Effect of excess manganese on polar metabolites of Bacillus subtilis lacking manganese superoxide dismutase (sodA)

SodA is the manganese-dependent superoxide dismutase of Bacillus subtilis. A sodA deletion mutant grown in LB was exposed for 60 minutes to 0.15 mM manganese chloride and compared with untreated cells of the same strain. On its own, this mutant is not reported as hypersensitive to manganese, unlike the yqgC sodA double mutant.

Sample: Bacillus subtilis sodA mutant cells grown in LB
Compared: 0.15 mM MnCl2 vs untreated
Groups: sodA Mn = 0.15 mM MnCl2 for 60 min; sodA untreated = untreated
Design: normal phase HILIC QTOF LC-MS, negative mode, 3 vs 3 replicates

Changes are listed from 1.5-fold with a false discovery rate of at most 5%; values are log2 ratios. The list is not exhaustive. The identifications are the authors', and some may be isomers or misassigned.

Of 68 compounds tested, 8 were higher and 10 lower in “sodA Mn” than in “sodA untreated”.

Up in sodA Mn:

| name | log2 ratio | consistent replicates | q |
| --- | --- | --- | --- |
| Phenylpyruvic acid | +3.0 | 3/3 | 2e-07 |
| Glutamine | +1.4 | 3/3 | 0.0001 |
| Glyceric acid | +1.3 | 3/3 | 0.001 |
| Homocitric acid | +0.8 | 3/3 | 0.001 |
| Methylcitric acid | +0.8 | 3/3 | 0.001 |
| Galactonic acid | +0.7 | 3/3 | 0.04 |
| 2-Deoxyribose | +0.7 | 3/3 | 0.001 |
| 6-Phosphoglucono-1,5-lactone | +0.6 | 3/3 | 0.02 |

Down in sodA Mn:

| compound | log2 ratio | consistent replicates | q |
| --- | --- | --- | --- |
| Citric acid | -1.4 | 3/3 | 0.004 |
| Hexose phosphate | -1.2 | 3/3 | 0.04 |
| Aspartate 4-semialdehyde | -1.0 | 3/3 | 0.001 |
| Mannitol | -0.9 | 3/3 | 0.001 |
| Galactitol | -0.9 | 3/3 | 0.001 |
| Alanine | -0.8 | 3/3 | 0.001 |
| Methylmaleic acid | -0.7 | 3/3 | 0.02 |
| cis-Aconitic acid | -0.6 | 3/3 | 0.01 |
| Alanyl-alanine | -0.6 | 3/3 | 0.02 |
| N-Acetyl-2,4-diaminobutanoic acid | -0.6 | 3/3 | 0.02 |

The response is mild compared with that of manganese-hypersensitive strains. Phenylpyruvic acid, an intermediate on the chorismate–prephenate route to phenylalanine, shows the largest rise, and glutamine also increases. Citric acid and hexose phosphate decrease, and mannitol and galactitol share one signal.